# PA2G4 (Proliferation-associated 2G4) in Sus scrofa

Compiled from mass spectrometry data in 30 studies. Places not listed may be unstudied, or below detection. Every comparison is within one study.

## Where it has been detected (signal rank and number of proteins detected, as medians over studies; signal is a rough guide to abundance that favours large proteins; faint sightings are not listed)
- pancreatic ductal organoids; no. 240 of 8300 (1 study)
- pancreas; no. 240 of 6500 (2 studies, 230 to 260)
- endometrium; no. 290 of 5100 (1 study)
- cecum; no. 290 of 3500 (1 study)
- airway leukocytes; no. 260 of 2400 (1 study)
- anterior pituitary cells; no. 430 of 6400 (1 study)
- pituitary gland; no. 440 of 6400 (1 study)
- peripheral blood mononuclear cells; no. 340 of 2800 (1 study)
- jejunum; no. 420 of 3500 (1 study)
- skeletal muscle; no. 400 of 3000 (1 study)
- lung lower lobe; no. 420 of 3200 (1 study)
- lung upper lobe; no. 420 of 2900 (1 study)
- jejunum (Sus scrofa domesticus with Porcine epidemic diarrhea virus); no. 300 of 1300 (1 study)
- jejunum; no. 330 of 1300 (1 study)
- lung; no. 610 of 4200 (2 studies, 300 to 930)
- IPEC-J2 cells (Sus scrofa with Salmonella enterica); no. 430 of 2100 (1 study)
- IPEC-J2 cells; no. 430 of 2000 (1 study)
- ileum; no. 590 of 3300 (1 study)
- small intestine submucosa; no. 370 of 1300 (1 study)
- lung; no. 720 of 4600 (1 study)
- granulosa cells; no. 670 of 3700 (2 studies, 290 to 1000)
- fermented sausage (Sus scrofa with Lactococcus lactis); no. 530 of 1900 (1 study)
- cerebral cortex; no. 820 of 4600 (1 study)
- liver; no. 780 of 3700 (2 studies, 470 to 1100)
- kidney; no. 750 of 3300 (1 study)
- caudate nucleus; no. 1000 of 5100 (1 study)
- proximal colon; no. 950 of 3500 (1 study)
- artery; no. 780 of 2100 (1 study)
- distal colon; no. 980 of 3200 (1 study)
- breast; no. 860 of 2200 (1 study)
- heart left ventricle; no. 910 of 2400 (2 studies, 660 to 1200)
- vocal fold; no. 760 of 1600 (1 study)
- stomach pylorus; no. 1100 of 3000 (1 study)
- heart; no. 820 of 1400 (1 study)
- right ventricle; no. 1800 of 5000 (1 study)
- left atrium; no. 1900 of 5200 (1 study)
- heart; no. 1300 of 2400 (1 study)
- duodenum; no. 1600 of 3500 (1 study)
- stomach fundus; no. 1300 of 2400 (1 study)
- right atrium; no. 2000 of 5200 (1 study)
- left ventricle; no. 1900 of 5000 (1 study)

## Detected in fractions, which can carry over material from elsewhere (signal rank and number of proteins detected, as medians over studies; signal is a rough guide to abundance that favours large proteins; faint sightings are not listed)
- liver, microsomes; no. 390 of 1800 (1 study)